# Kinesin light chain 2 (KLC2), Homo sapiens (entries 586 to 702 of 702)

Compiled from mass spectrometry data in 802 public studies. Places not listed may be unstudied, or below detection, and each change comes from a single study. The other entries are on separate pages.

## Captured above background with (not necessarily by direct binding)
anti-EZH2 pull-down vs IgG control [immunoprecipitates from human IGR37 melanoma cells]: quantified only in EZH2 IP (n=3)
anti-EZH2 pull-down vs IgG control [immunoprecipitates from human LM MEL45 melanoma cells]: quantified only in EZH2 IP (n=3)
TurboID-TRIM52 pull-down vs TurboID-EGFP pull-down, both untreated [streptavidin pull-downs of biotinylated proteins from human RKO cells expressing TurboID-TRIM52 vs streptavidin pull-downs of biotinylated proteins from human RKO cells expressing TurboID-EGFP]: 6.7-fold (n=3)
APEX2-ULK1 wild type vs APEX2 alone, both tethered to mitochondria [APEX2 proximity-labelling streptavidin pull-downs from human U2OS Flp-In T-REx cells expressing mitochondria-anchored FRB-FIS1]: 3.6-fold (n=3)

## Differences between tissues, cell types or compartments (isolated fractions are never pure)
primary adipocytes vs stromal vascular fraction [Homo sapiens]: 2.4-fold higher (n=7)
nucleus vs cytosol, resting cells [Homo sapiens CD4+ T cells]: 2.8-fold lower (n=3)
membrane/organelle fraction vs cytosol, resting cells [Homo sapiens CD4+ T cells]: 2.7-fold lower (n=3)
isolated cerebral vessels vs bulk cortical tissue [cortical brain tissue of healthy adult humans]: 4.1-fold lower (n=4)
FOXJ1-positive vs FOXJ1-negative epithelium [laser-microdissected epithelial cells from human fallopian tube lesions and high-grade serous carcinoma]: 1.7-fold higher (n=25)
fibroblastic foci vs IPF alveoli [laser-capture microdissected formalin-fixed lung tissue from humans]: quantified only in IPF alveoli (n=12)
foreskin fibroblasts vs H9 embryonic stem cells [Homo sapiens]: 1.3-fold higher (n=3)
immortalized HCMEC/D3 cells vs primary HBMVEC [Homo sapiens]: 1.9-fold higher (n=3)
nuclear fraction vs cytoplasmic fraction [Homo sapiens HEK293F cells]: 1.9-fold lower (n=4)
microsomes vs cell lysate [human HEK293T cells expressing cleavable epitope-tagged REEP5]: 1.6-fold lower (n=3)
HepG2 cells vs PH5CH hepatocytes [Homo sapiens]: 2.9-fold lower (n=3)
HLE cells vs PH5CH hepatocytes [Homo sapiens]: 1.8-fold lower (n=3)
HT-29 cells vs iPSCs [Homo sapiens]: 1.3-fold higher (n=3)
neurites vs somata, wild-type ZNF804A [Homo sapiens iPSC-derived cortical neurons]: 1.9-fold higher (n=5)
KURAMOCHI vs CAOV3 cells [Homo sapiens]: 1.5-fold lower (n=6)
nucleus vs cytosol [human neural stem cells]: 1.7-fold lower (n=4)
hSYN1::dTomato+ neurons vs SOX2::EGFP+ progenitors at day 40 [Homo sapiens]: 1.5-fold higher (n=3)
hSYN1::dTomato+ neurons vs SOX2::EGFP+ progenitors at day 60 [Homo sapiens]: 1.5-fold higher (n=3)
hSYN1::dTomato+ neurons vs SOX2::EGFP+ progenitors at day 120 [Homo sapiens]: 1.3-fold higher (n=3)
ductal organoids vs exocrine tissue [Homo sapiens]: 2.5-fold higher (n=2)
islets vs exocrine tissue, non-pregnant [Homo sapiens]: 3.9-fold higher (n=6)
PC3 vs 22RV1 cells, both vehicle controls in full medium [Homo sapiens]: 2.8-fold lower (n=2)
RKO cells vs iPSCs [Homo sapiens]: 2.6-fold higher (n=3)

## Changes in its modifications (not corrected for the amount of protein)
K318 acetylation (Q9H0B6): HDAC3 knockout with catalytically inactive HDAC3 vs wild type [human HAP1 cells]: 1.6-fold lower (n=3)
K381 acetylation (Q9H0B6): HDAC3 knockout with catalytically inactive HDAC3 vs wild type [human HAP1 cells]: 1.4-fold lower (n=3)
S151 phosphorylation (Q9H0B6): CT45 siRNA vs control siRNA, carboplatin [human 59M ovarian cancer cells]: 1.6-fold lower (n=4)
S151 phosphorylation (Q9H0B6): 30 min anti-IgM stimulation vs unstimulated, both with DMSO solvent [human BL-2 Burkitt lymphoma cells]: 1.9-fold higher (n=2)
S151 phosphorylation (Q9H0B6): MRTX1257 (24 h) vs DMSO [human NCI-H358 lung cancer cells]: 1.4-fold lower (n=4)
S151 phosphorylation (Q9H0B6): MRTX1257 (72 h) vs DMSO [human NCI-H358 lung cancer cells]: 1.8-fold lower (n=4)
S151 phosphorylation (Q9H0B6): tamoxifen-resistant (TAMR) vs parental, both serum-starved and unstimulated [human MCF7 breast cancer cells]: 3.4-fold higher (n=3)
S151 phosphorylation (Q9H0B6): 8 days vs 0 min of differentiation [human pluripotent stem cells differentiating into cerebral organoids]: 2.7-fold higher (n=4)
S179 phosphorylation (Q9H0B6): cisplatin for 24 h vs untreated, V5-CT45 cells [human OVCAR5 ovarian cancer cells]: 1.8-fold higher (n=4)
S403 phosphorylation (Q9H0B6): vvDD-IL2 vaccinia virus infection vs mock [human PANC-1 pancreatic carcinoma cells]: 1.6-fold higher (n=4)
S428 phosphorylation (Q9H0B6): 10% serum (10 min) vs untreated [human HaCaT cells]: 2.3-fold higher (n=4)
S428 phosphorylation (Q9H0B6): USP7 inhibitor (2 h) vs untreated [human retinal pigment epithelial cells]: 1.7-fold higher (n=3)
S428 phosphorylation (Q9H0B6): USP7 inhibitor (4 h) vs untreated [human retinal pigment epithelial cells]: 1.6-fold higher (n=2)
S428 phosphorylation (Q9H0B6): okadaic acid vs untreated [human retinal pigment epithelial cells]: 1.9-fold higher (n=3)
S445 phosphorylation (Q9H0B6): 30 min anti-IgM stimulation vs unstimulated, both with DMSO solvent [human BL-2 Burkitt lymphoma cells]: 1.6-fold lower (n=2)
S445 phosphorylation (Q9H0B6): Salmonella infection for 2 h vs 30 min [human HCT116 cells]: 1.5-fold lower (n=3)
S445 phosphorylation (Q9H0B6): calcium ionophore-derived EVs (30 min) vs PBS [human HMEC-1 microvascular endothelial cells]: 1.7-fold higher (n=3)
S445 phosphorylation (Q9H0B6): MRTX1257 (24 h) vs DMSO [human MIA PaCa-2 pancreatic cancer cells]: 1.4-fold lower (n=4)
S445 phosphorylation (Q9H0B6): cisplatin for 24 h vs untreated, V5-CT45 cells [human OVCAR5 ovarian cancer cells]: 2.1-fold lower (n=4)
S445 phosphorylation (Q9H0B6): vvDD-IL2 vaccinia virus infection vs mock [human PANC-1 pancreatic carcinoma cells]: 1.3-fold lower (n=4)
S445 phosphorylation (Q9H0B6): okadaic acid vs untreated [human retinal pigment epithelial cells]: 2.1-fold higher (n=3)
S445 phosphorylation (Q9H0B6): LB-100 (4 µM, 12 h) vs untreated [human SW-480 colorectal adenocarcinoma cells]: 3-fold higher (n=4)
S445 phosphorylation (Q9H0B6): MRTX1257 (72 h) vs DMSO [human SW837 colorectal cancer cells]: 1.3-fold lower (n=4)
S508 phosphorylation (Q9H0B6): 2 µM rosiglitazone vs solvent control [differentiated human SGBS adipocytes at day 12]: 2.7-fold higher (n=4)
S537 phosphorylation (Q9H0B6): vvDD-IL2 vaccinia virus infection vs mock [human PANC-1 pancreatic carcinoma cells]: 1.4-fold higher (n=4)
S539 phosphorylation (Q9H0B6): 30 min anti-IgM stimulation vs unstimulated, both with DMSO solvent [human BL-2 Burkitt lymphoma cells]: 1.6-fold higher (n=2)
S539 phosphorylation (Q9H0B6): Prostetin (250 nM, 1 h) vs DMSO, both stimulated with bFGF [human D425 medulloblastoma cells]: 2-fold lower (n=3)
S545 phosphorylation (Q9H0B6): MRTX1257 (72 h) vs DMSO [human NCI-H358 lung cancer cells]: 1.5-fold lower (n=4)
S545 phosphorylation (Q9H0B6): okadaic acid vs untreated [human retinal pigment epithelial cells]: 1.9-fold lower (n=3)
S545 phosphorylation (Q9H0B6): 8 days vs 0 min of differentiation [human pluripotent stem cells differentiating into cerebral organoids]: 1.6-fold higher (n=4)
S556 phosphorylation (Q9H0B6): vvDD-IL2 vaccinia virus infection vs mock [human PANC-1 pancreatic carcinoma cells]: 2.7-fold higher (n=4)
S556 phosphorylation (Q9H0B6): DYRK1B-SFB overexpression (doxycycline, 36 h) vs DYRK1B control line [human RPE1 epithelial cells]: 1.3-fold lower (n=2)
S556 phosphorylation (Q9H0B6): 2 µM rosiglitazone vs solvent control [differentiated human SGBS adipocytes at day 12]: 1.9-fold higher (n=4)
S556 phosphorylation (Q9H0B6): 8 days vs 0 min of differentiation [human pluripotent stem cells differentiating into cerebral organoids]: 1.5-fold higher (n=4)
S557 phosphorylation (Q9H0B6): 10% serum (10 min) vs untreated [human cardiac myocytes (HCM) in culture]: 12-fold lower (n=4)
S557 phosphorylation (Q9H0B6): PIM3 overexpression vs control [human liver cancer cells]: 2.1-fold higher (n=3)
S557 phosphorylation (Q9H0B6): USP7 inhibitor (2 h) vs untreated [human retinal pigment epithelial cells]: 1.6-fold higher (n=3)
S557 phosphorylation (Q9H0B6): USP7 inhibitor (4 h) vs untreated [human retinal pigment epithelial cells]: 1.7-fold higher (n=2)
S557 phosphorylation (Q9H0B6): okadaic acid vs untreated [human retinal pigment epithelial cells]: 2.2-fold higher (n=3)
S557 phosphorylation (Q9H0B6): DYRK1A(WT)-SFB overexpression vs parental [human RPE-1 retinal pigment epithelial cells]: 1.4-fold lower (n=4)
S557 phosphorylation (Q9H0B6): kinase-dead DYRK1A(K188R)-SFB vs wild-type DYRK1A-SFB overexpression [human RPE-1 retinal pigment epithelial cells]: 1.6-fold higher (n=4)
S557 phosphorylation (Q9H0B6): differentiated adipocytes (solvent) vs preadipocytes [differentiated human SGBS adipocytes at day 12 vs human SGBS preadipocytes]: quantified only in preadipocytes (n=4)
S582 phosphorylation (Q9H0B6): CT45 siRNA vs control siRNA, carboplatin [human 59M ovarian cancer cells]: 2.3-fold lower (n=4)
S582 phosphorylation (Q9H0B6): MRTX1257 (72 h) vs DMSO [human NCI-H358 lung cancer cells]: 1.5-fold lower (n=4)
S582 phosphorylation (Q9H0B6): cardiac progenitor cell EVs (30 min) vs PBS [human HMEC-1 microvascular endothelial cells]: 1.8-fold higher (n=3)
S582 phosphorylation (Q9H0B6): calcium ionophore-derived EVs (30 min) vs PBS [human HMEC-1 microvascular endothelial cells]: 2.4-fold lower (n=3)
S582 phosphorylation (Q9H0B6): cisplatin for 24 h vs untreated, V5-CT45 cells [human OVCAR5 ovarian cancer cells]: 2.8-fold lower (n=4)
S582 phosphorylation (Q9H0B6): okadaic acid vs untreated [human retinal pigment epithelial cells]: 1.5-fold lower (n=3)
S582 phosphorylation (Q9H0B6): DYRK1A(WT)-SFB overexpression vs parental [human RPE-1 retinal pigment epithelial cells]: 1.3-fold lower (n=4)
S582 phosphorylation (Q9H0B6): differentiated adipocytes (solvent) vs preadipocytes [differentiated human SGBS adipocytes at day 12 vs human SGBS preadipocytes]: quantified only in preadipocytes (n=4)
S582 phosphorylation (Q9H0B6): 4 days vs 0 min of differentiation [human pluripotent stem cells differentiating into cerebral organoids]: 1.3-fold higher (n=4)
S582 phosphorylation (Q9H0B6): 8 days vs 0 min of differentiation [human pluripotent stem cells differentiating into cerebral organoids]: 1.6-fold higher (n=4)
S582 phosphorylation (Q9H0B6): MRTX1257 (72 h) vs DMSO [human SW837 colorectal cancer cells]: 1.4-fold lower (n=4)
S589 phosphorylation (Q9H0B6): MRTX1257 (24 h) vs DMSO [human NCI-H358 lung cancer cells]: 1.4-fold lower (n=4)
S589 phosphorylation (Q9H0B6): 10% serum (10 min) vs untreated [human HaCaT cells]: 1.8-fold higher (n=4)
S589 phosphorylation (Q9H0B6): calcium ionophore-derived EVs (30 min) vs PBS [human HMEC-1 microvascular endothelial cells]: 1.8-fold lower (n=3)
S589 phosphorylation (Q9H0B6): kinase-dead DYRK1A(K188R)-SFB vs wild-type DYRK1A-SFB overexpression [human RPE-1 retinal pigment epithelial cells]: 1.5-fold higher (n=4)
S608 phosphorylation (Q9H0B6): monkeypox virus infection (24 h) vs mock [human foreskin fibroblast HFF-1 cells]: quantified only in MPXV 24 h (n=5)
S608 phosphorylation (Q9H0B6): cisplatin for 24 h vs untreated, V5 control cells [human OVCAR5 ovarian cancer cells]: 1.7-fold higher (n=4)
S608 phosphorylation (Q9H0B6): vvDD-IL2 vaccinia virus infection vs mock [human PANC-1 pancreatic carcinoma cells]: 1.6-fold higher (n=4)
S608 phosphorylation (Q9H0B6): DYRK1B-SFB overexpression (doxycycline, 36 h) vs DYRK1B control line [human RPE1 epithelial cells]: 1.3-fold higher (n=2)
S609 phosphorylation (Q9H0B6): Salmonella infection (2 h) vs uninfected [human HCT116 cells]: 1.5-fold higher (n=3)
S610 phosphorylation (Q9H0B6): hypoxia and glucose deprivation vs normoxia and glucose-replete [human 5637 bladder cancer cells]: 2.5-fold higher (n=3)
S610 phosphorylation (Q9H0B6): activation for 18 h vs unstimulated [human Jurkat T cells]: 3.5-fold higher (n=3)
S610 phosphorylation (Q9H0B6): cisplatin for 24 h vs untreated, V5 control cells [human OVCAR5 ovarian cancer cells]: 2.2-fold lower (n=4)
S610 phosphorylation (Q9H0B6): cisplatin for 24 h vs untreated, V5-CT45 cells [human OVCAR5 ovarian cancer cells]: 2.4-fold lower (n=4)
S610 phosphorylation (Q9H0B6): okadaic acid vs untreated [human retinal pigment epithelial cells]: 1.4-fold lower (n=3)
S610 phosphorylation (Q9H0B6): DYRK1A(WT)-SFB overexpression vs parental [human RPE-1 retinal pigment epithelial cells]: 1.4-fold lower (n=4)
S610 phosphorylation (Q9H0B6): 2 µM rosiglitazone vs solvent control [differentiated human SGBS adipocytes at day 12]: 3.1-fold higher (n=4)
S610 phosphorylation (Q9H0B6): 4 days vs 0 min of differentiation [human pluripotent stem cells differentiating into cerebral organoids]: 1.3-fold higher (n=4)
S610 phosphorylation (Q9H0B6): 8 days vs 0 min of differentiation [human pluripotent stem cells differentiating into cerebral organoids]: 1.6-fold higher (n=4)
S610 phosphorylation (Q9H0B6): MRTX1257 (24 h) vs DMSO [human SW837 colorectal cancer cells]: 1.3-fold lower (n=4)
S610 phosphorylation (Q9H0B6): MRTX1257 (72 h) vs DMSO [human SW837 colorectal cancer cells]: 1.5-fold lower (n=4)
S611 phosphorylation (Q9H0B6): monkeypox virus infection (24 h) vs mock [human foreskin fibroblast HFF-1 cells]: quantified only in MPXV 24 h (n=5)
S611 phosphorylation (Q9H0B6): vvDD-IL2 vaccinia virus infection vs mock [human PANC-1 pancreatic carcinoma cells]: 1.6-fold higher (n=4)
S611 phosphorylation (Q9H0B6): okadaic acid vs untreated [human retinal pigment epithelial cells]: 2.9-fold higher (n=3)
S611 phosphorylation (Q9H0B6): 8 days vs 0 min of differentiation [human pluripotent stem cells differentiating into cerebral organoids]: 1.4-fold higher (n=4)
S615 phosphorylation (Q9H0B6): 10% serum (10 min) vs untreated [human DLD-1 cells]: 2-fold higher (n=4)
S615 phosphorylation (Q9H0B6): 10% serum (10 min) vs untreated [human MIA PaCa-2 cells]: 1.7-fold higher (n=4)
S615 phosphorylation (Q9H0B6): DYRK1A(WT)-SFB overexpression vs parental [human RPE-1 retinal pigment epithelial cells]: 2-fold lower (n=4)
S615 phosphorylation (Q9H0B6): kinase-dead DYRK1A(K188R)-SFB vs wild-type DYRK1A-SFB overexpression [human RPE-1 retinal pigment epithelial cells]: 2-fold higher (n=4)
S615 phosphorylation (Q9H0B6): 2 µM rosiglitazone vs solvent control [differentiated human SGBS adipocytes at day 12]: 11-fold higher (n=4)
Y345 phosphotyrosine (Q9H0B6): ETC-159 (56 h) vs vehicle [orthotopic xenograft tumours of human HPAF-II pancreatic cancer cells in NSG mice]: 4.4-fold higher (n=5)
Y354 phosphotyrosine (Q9H0B6): pirtobrutinib vs DMSO in wild-type BTK cells [human TMD8 lymphoma cells expressing BTK]: 2.5-fold lower (n=2)
Y354 phosphotyrosine (Q9H0B6): pirtobrutinib vs DMSO in BTK L528W cells [human TMD8 lymphoma cells expressing BTK]: 8.5-fold lower (n=3)
Y382 phosphotyrosine (Q9H0B6): BTK L528W vs wild-type BTK, both DMSO-treated [human TMD8 lymphoma cells expressing BTK]: 1.4-fold lower (n=2)
Y382 phosphotyrosine (Q9H0B6): pirtobrutinib vs DMSO in BTK L528W cells [human TMD8 lymphoma cells expressing BTK]: 2.6-fold lower (n=3)
Y434 phosphorylation (Q9H0B6): regorafenib, selumetinib, vemurafenib and GDC-0994 combination vs vehicle [human SW620 colorectal carcinoma cells]: 2-fold lower (n=2)
Y434 phosphotyrosine (Q9H0B6): pirtobrutinib vs DMSO in wild-type BTK cells [human TMD8 lymphoma cells expressing BTK]: 1.4-fold higher (n=2)
Y434 phosphotyrosine (Q9H0B6): pirtobrutinib vs DMSO in BTK L528W cells [human TMD8 lymphoma cells expressing BTK]: 1.4-fold higher (n=3)